Sus scrofa TEX10 Testis expressed 10 [A0A287AR35]

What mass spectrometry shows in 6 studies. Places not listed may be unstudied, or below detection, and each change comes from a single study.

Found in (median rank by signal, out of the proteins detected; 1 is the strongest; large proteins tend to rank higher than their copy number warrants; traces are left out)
granulosa cells	#1700 of 3700 (2 studies, 820 to 2600)
pancreatic ductal organoids	#3100 of 8300 (1 study)
anterior pituitary cells	#3200 of 6400 (1 study)
endometrium	#3000 of 5100 (1 study)
lung	#3600 of 6100 (1 study)